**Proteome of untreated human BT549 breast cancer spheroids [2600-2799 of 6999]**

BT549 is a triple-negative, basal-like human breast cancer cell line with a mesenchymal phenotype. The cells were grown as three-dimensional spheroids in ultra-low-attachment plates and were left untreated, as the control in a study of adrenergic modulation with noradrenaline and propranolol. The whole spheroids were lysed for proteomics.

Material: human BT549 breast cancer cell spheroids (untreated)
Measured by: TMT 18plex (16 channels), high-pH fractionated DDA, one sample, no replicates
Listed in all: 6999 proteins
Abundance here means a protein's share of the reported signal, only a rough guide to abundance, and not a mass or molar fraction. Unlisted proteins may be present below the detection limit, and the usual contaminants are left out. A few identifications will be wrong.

| gene | protein | abundance (ppm) |
| --- | --- | --- |
| PMPCB | Mitochondrial-processing peptidase subunit beta | 65 |
| PARVA | Alpha-parvin | 65 |
| GCC2 | GRIP and coiled-coil domain-containing protein 2 | 64 |
| UBAP2 | Ubiquitin-associated protein 2 | 64 |
| CHMP7 | Charged multivesicular body protein 7 | 64 |
| STK11IP | Serine/threonine-protein kinase 11-interacting protein | 64 |
| RALB | Ras-related protein Ral-B | 64 |
| LMO7 | LIM domain only protein 7 | 64 |
| NDC80 | Kinetochore protein NDC80 homolog | 64 |
| AARS2 | Alanine--tRNA ligase, mitochondrial | 64 |
| ABHD16A | Phosphatidylserine lipase ABHD16A | 64 |
| RNF214 | RING finger protein 214 | 64 |
| DLG5 | Disks large homolog 5 | 64 |
| RABL6 | Rab-like protein 6 | 64 |
| ZMYM4 | Zinc finger MYM-type protein 4 | 64 |
| KIFBP | KIF-binding protein | 64 |
| PIP4K2B | Phosphatidylinositol 5-phosphate 4-kinase type-2 beta | 64 |
| USP39 | Ubiquitin carboxyl-terminal hydrolase 39 | 64 |
| KIF20A | Kinesin-like protein KIF20A | 64 |
| RAB12 | Ras-related protein Rab-12 | 64 |
| MAP1S | Microtubule-associated protein 1S | 64 |
| NOTCH2 | Neurogenic locus notch homolog protein 2 | 64 |
| ITGB5 | Integrin beta-5 | 64 |
| ANAPC1 | Anaphase-promoting complex subunit 1 | 64 |
| ASMTL | Probable bifunctional dTTP/UTP pyrophosphatase/methyltransferase protein | 64 |
| KDM2A | Lysine-specific demethylase 2A | 63 |
| DUSP12 | Dual specificity protein phosphatase 12 | 63 |
| MRPL15 | Large ribosomal subunit protein uL15m | 63 |
| TPP1 | Tripeptidyl-peptidase 1 | 63 |
| ACBD3 | Golgi resident protein GCP60 | 63 |
| CRIP1 | Cysteine-rich protein 1 | 63 |
| WWC3 | Protein WWC3 | 63 |
| MRPL4 | Large ribosomal subunit protein uL4m | 63 |
| TNFAIP8 | Tumor necrosis factor alpha-induced protein 8 | 63 |
| DBNL | Drebrin-like protein | 63 |
| MOSPD2 | Motile sperm domain-containing protein 2 | 63 |
| ILK | Scaffold protein ILK | 63 |
| THOC6 | THO complex subunit 6 | 63 |
| NTPCR | Cancer-related nucleoside-triphosphatase | 63 |
| PGLS | 6-phosphogluconolactonase | 63 |
| PPHLN1 | Periphilin-1 | 63 |
| ATAD1 | Outer mitochondrial transmembrane helix translocase | 63 |
| UBQLN4 | Ubiquilin-4 | 63 |
| HEBP2 | Heme-binding protein 2 | 63 |
| WARS2 | Tryptophan--tRNA ligase, mitochondrial | 63 |
| NAPRT | Nicotinate phosphoribosyltransferase | 63 |
| WDR5 | WD repeat-containing protein 5 | 63 |
| EIF2B5 | Translation initiation factor eIF2B subunit epsilon | 63 |
| KIAA1143 | Uncharacterized protein KIAA1143 | 63 |
| FAM98B | Protein FAM98B | 63 |
| RER1 | Protein RER1 | 63 |
| STUB1 | E3 ubiquitin-protein ligase CHIP | 63 |
| TBC1D2 | TBC1 domain family member 2A | 63 |
| RAB34 | Ras-related protein Rab-34 | 63 |
| SEPTIN8 | Septin-8 | 62 |
| GRN | Progranulin | 62 |
| PSPH | Phosphoserine phosphatase | 62 |
| CHTOP | Chromatin target of PRMT1 protein | 62 |
| ASCC2 | Activating signal cointegrator 1 complex subunit 2 | 62 |
| DHFR | Dihydrofolate reductase | 62 |
| TACO1 | Translational activator of cytochrome c oxidase 1 | 62 |
| PPP6R1 | Serine/threonine-protein phosphatase 6 regulatory subunit 1 | 62 |
| NR2F2 | COUP transcription factor 2 | 62 |
| TRAPPC8 | Trafficking protein particle complex subunit 8 | 62 |
| LACTB | Serine beta-lactamase-like protein LACTB, mitochondrial | 62 |
| FUT8 | Alpha-(1,6)-fucosyltransferase | 62 |
| UQCRH | Cytochrome b-c1 complex subunit 6, mitochondrial | 62 |
| PWP1 | Periodic tryptophan protein 1 homolog | 62 |
| LAS1L | Ribosomal biogenesis protein LAS1L | 62 |
| NT5C3A | Cytosolic 5'-nucleotidase 3A | 62 |
| TP53I3 | Quinone oxidoreductase PIG3 | 62 |
| ABI2 | Abl interactor 2 | 62 |
| ODR4 | Protein odr-4 homolog | 62 |
| PTGR2 | Prostaglandin reductase 2 | 62 |
| GLT8D1 | Glycosyltransferase 8 domain-containing protein 1 | 62 |
| WDR26 | WD repeat-containing protein 26 | 62 |
| SHMT1 | Serine hydroxymethyltransferase, cytosolic | 62 |
| GLRX3 | Glutaredoxin-3 | 62 |
| SECTM1 | Secreted and transmembrane protein 1 | 62 |
| C1GALT1C1 | C1GALT1-specific chaperone 1 | 62 |
| RBBP6 | E3 ubiquitin-protein ligase RBBP6 | 62 |
| TMED5 | Transmembrane emp24 domain-containing protein 5 | 62 |
| NUDT14 | Uridine diphosphate glucose pyrophosphatase NUDT14 | 62 |
| CCZ1B | Vacuolar fusion protein CCZ1 homolog B | 61 |
| TRA2A | Transformer-2 protein homolog alpha | 61 |
| GALNT7 | N-acetylgalactosaminyltransferase 7 | 61 |
| RNMT | mRNA cap guanine-N(7) methyltransferase | 61 |
| TNC | Tenascin | 61 |
| SMARCD1 | SWI/SNF-related matrix-associated actin-dependent regulator of chromatin subfamily D member 1 | 61 |
| PSMD9 | 26S proteasome non-ATPase regulatory subunit 9 | 61 |
| APOOL | MICOS complex subunit MIC27 | 61 |
| FNTA | Protein farnesyltransferase/geranylgeranyltransferase type-1 subunit alpha | 61 |
| COL4A2 | Collagen alpha-2(IV) chain | 61 |
| TXLNG | Gamma-taxilin | 61 |
| KPNA1 | Importin subunit alpha-5 | 61 |
| NECTIN2 | Nectin-2 | 61 |
| MCU | Calcium uniporter protein, mitochondrial | 61 |
| WDR6 | tRNA (34-2'-O)-methyltransferase regulator WDR6 | 61 |
| SMG1 | Serine/threonine-protein kinase SMG1 | 61 |
| PTPRG | Receptor-type tyrosine-protein phosphatase gamma | 61 |
| SUMO2 | Small ubiquitin-related modifier 2 | 61 |
| AAR2 | Protein AAR2 homolog | 61 |
| MRPS34 | Small ribosomal subunit protein mS34 | 61 |
| MAPT | Microtubule-associated protein tau | 61 |
| TARS2 | Threonine--tRNA ligase, mitochondrial | 61 |
| LSM8 | U6 snRNA-associated Sm-like protein LSm8 | 61 |
| NUP37 | Nucleoporin Nup37 | 60 |
| CIT | Citron Rho-interacting kinase | 60 |
| TACC2 | Transforming acidic coiled-coil-containing protein 2 | 60 |
| FNBP1 | Formin-binding protein 1 | 60 |
| WDR43 | WD repeat-containing protein 43 | 60 |
| PPP1R8 | Nuclear inhibitor of protein phosphatase 1 | 60 |
| WASL | Actin nucleation-promoting factor WASL | 60 |
| ARHGAP5 | Rho GTPase-activating protein 5 | 60 |
| MRPS15 | Small ribosomal subunit protein uS15m | 60 |
| WFS1 | Wolframin | 60 |
| EXOSC5 | Exosome complex component RRP46 | 60 |
| PAF1 | RNA polymerase II-associated factor 1 homolog | 60 |
| TFB2M | Dimethyladenosine transferase 2, mitochondrial | 60 |
| POLB | DNA polymerase beta | 60 |
| ERAL1 | GTPase Era, mitochondrial | 60 |
| NQO2 | Ribosyldihydronicotinamide dehydrogenase [quinone] | 60 |
| SLFN5 | Schlafen family member 5 | 60 |
| PON2 | Serum paraoxonase/arylesterase 2 | 60 |
| ARID1B | AT-rich interactive domain-containing protein 1B | 60 |
| METAP2 | Methionine aminopeptidase 2 | 60 |
| ENPP4 | Bis(5'-adenosyl)-triphosphatase ENPP4 | 60 |
| SNX15 | Sorting nexin-15 | 59 |
| LSS | Lanosterol synthase | 59 |
| PLSCR1 | Phospholipid scramblase 1 | 59 |
| RFT1 | Man(5)GlcNAc(2)-PP-dolichol translocation protein RFT1 | 59 |
| BDH1 | D-beta-hydroxybutyrate dehydrogenase, mitochondrial | 59 |
| INTS13 | Integrator complex subunit 13 | 59 |
| DUSP23 | Dual specificity protein phosphatase 23 | 59 |
| LSG1 | Large subunit GTPase 1 homolog | 59 |
| BPGM | Bisphosphoglycerate mutase | 59 |
| SHTN1 | Shootin-1 | 59 |
| SLC6A6 | Sodium- and chloride-dependent taurine transporter | 59 |
| ALDH16A1 | Aldehyde dehydrogenase family 16 member A1 | 59 |
| PTPRA | Receptor-type tyrosine-protein phosphatase alpha | 59 |
| CD99L2 | CD99 antigen-like protein 2 | 59 |
| TUBGCP3 | Gamma-tubulin complex component 3 | 59 |
| POLR1A | DNA-directed RNA polymerase I subunit RPA1 | 59 |
| POLR1B | DNA-directed RNA polymerase I subunit RPA2 | 59 |
| DNAJC1 | DnaJ homolog subfamily C member 1 | 59 |
| ZPR1 | Zinc finger protein ZPR1 | 59 |
| HPCAL1 | Hippocalcin-like protein 1 | 59 |
| PRCC | Proline-rich protein PRCC | 59 |
| TSTD1 | Thiosulfate:glutathione sulfurtransferase | 59 |
| STX4 | Syntaxin-4 | 59 |
| FARP1 | FERM, ARHGEF and pleckstrin domain-containing protein 1 | 59 |
| NDUFC2 | NADH dehydrogenase [ubiquinone] 1 subunit C2 | 59 |
| ATRIP | ATR-interacting protein | 58 |
| PNPLA6 | Patatin-like phospholipase domain-containing protein 6 | 58 |
| AHR | Aryl hydrocarbon receptor | 58 |
| ARFGAP1 | ADP-ribosylation factor GTPase-activating protein 1 | 58 |
| SLC39A7 | Zinc transporter SLC39A7 | 58 |
| VPS33B | Vacuolar protein sorting-associated protein 33B | 58 |
| GTF2A2 | Transcription initiation factor IIA subunit 2 | 58 |
| SNX30 | Sorting nexin-30 | 58 |
| MED20 | Mediator of RNA polymerase II transcription subunit 20 | 58 |
| SCD | Stearoyl-CoA desaturase | 58 |
| LRRC8A | Volume-regulated anion channel subunit LRRC8A | 58 |
| PALS2 | Protein PALS2 | 58 |
| NDUFAB1 | Acyl carrier protein, mitochondrial | 58 |
| EIF2B3 | Translation initiation factor eIF2B subunit gamma | 58 |
| GPRC5A | Retinoic acid-induced protein 3 | 58 |
| SF3A2 | Splicing factor 3A subunit 2 | 58 |
| EPHB4 | Ephrin type-B receptor 4 | 58 |
| PAPSS2 | Bifunctional 3'-phosphoadenosine 5'-phosphosulfate synthase 2 | 58 |
| CDKN2AIP | CDKN2A-interacting protein | 58 |
| RAMAC | RNA guanine-N7 methyltransferase activating subunit | 58 |
| RPL7L1 | Ribosomal protein uL30-like | 58 |
| EPHX2 | Bifunctional epoxide hydrolase 2 | 58 |
| MAPK3 | Mitogen-activated protein kinase 3 | 58 |
| CASKIN2 | Caskin-2 | 58 |
| POM121 | Nuclear envelope pore membrane protein POM 121 | 58 |
| NCAPG2 | Condensin-2 complex subunit G2 | 57 |
| FAU | Ubiquitin-like FUBI-ribosomal protein eS30 fusion protein | 57 |
| KIFC1 | Kinesin-like protein KIFC1 | 57 |
| SLC30A9 | Proton-coupled zinc antiporter SLC30A9, mitochondrial | 57 |
| NDUFS5 | NADH dehydrogenase [ubiquinone] iron-sulfur protein 5 | 57 |
| UQCRFS1 | Cytochrome b-c1 complex subunit Rieske, mitochondrial | 57 |
| TRAPPC4 | Trafficking protein particle complex subunit 4 | 57 |
| ACP2 | Lysosomal acid phosphatase | 57 |
| VPS35L | VPS35 endosomal protein-sorting factor-like | 57 |
| UBE2O | (E3-independent) E2 ubiquitin-conjugating enzyme | 57 |
| WASF2 | Actin-binding protein WASF2 | 57 |
| ATP11C | Phospholipid-transporting ATPase IG | 57 |
| RPL14 | Large ribosomal subunit protein eL14 | 57 |
| CCDC167 | Coiled-coil domain-containing protein 167 | 57 |
| SNX17 | Sorting nexin-17 | 57 |
| SLC38A10 | Solute carrier family 38 member 10 | 57 |
| WDR75 | WD repeat-containing protein 75 | 57 |
| PLK1 | Serine/threonine-protein kinase PLK1 | 57 |
| DAP | Death-associated protein 1 | 57 |
| MATN2 | Matrilin-2 | 57 |
| COQ9 | Ubiquinone biosynthesis protein COQ9, mitochondrial | 57 |
| CARHSP1 | Calcium-regulated heat-stable protein 1 | 57 |
| EHMT1 | Histone-lysine N-methyltransferase EHMT1 | 57 |